## Cer 18:0;O2/18:0;O

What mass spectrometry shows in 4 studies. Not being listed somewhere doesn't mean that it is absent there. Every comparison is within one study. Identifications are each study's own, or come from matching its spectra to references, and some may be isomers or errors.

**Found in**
  ear skin (Mus musculus)	2 studies
  stool (Homo sapiens)	1 study
  feces (Homo sapiens)	1 study

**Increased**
  Spade vs wild type at 10 weeks — ear skin of mice at 10 weeks of age — 1.5-fold (n=3)